pdhA (Pyruvate dehydrogenase E1 component subunit alpha) in Bacillus subtilis

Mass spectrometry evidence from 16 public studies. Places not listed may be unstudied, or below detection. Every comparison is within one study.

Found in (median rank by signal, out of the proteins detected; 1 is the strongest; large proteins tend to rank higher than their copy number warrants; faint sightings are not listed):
  spores: rank 29 of 1500 (2 studies, 17 to 41)
  cultured cells: rank 45 of 1600 (9 studies, middle half 29 to 61)
  pellicle biofilm: rank 59 of 2500 (1 study)
  spores and germinating cells: rank 91 of 1500 (1 study)

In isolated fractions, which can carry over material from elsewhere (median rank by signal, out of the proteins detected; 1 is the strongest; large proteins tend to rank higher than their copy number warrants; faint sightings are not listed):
  cultured cells, soluble fraction: rank 36 of 1700 (1 study)
  cultured cells, culture medium: rank 27 of 690 (2 studies, 22 to 32)
  cultured cells, cytosol: rank 75 of 930 (2 studies, 64 to 86)

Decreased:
  3% ethanol (60 min) vs untreated [Bacillus subtilis PY79 wild-type cells]: 1.5× (n=3)
  3% ethanol (60 min) vs untreated, in stressosome deletion strain [Bacillus subtilis PY79 cells with clean deletion of rsbRA-rsbS and all other stressosome components]: 1.6× (n=3)
  transition phase vs late exponential phase, wild type [Bacillus subtilis 168 cells grown in LB]: 2.3× (n=4)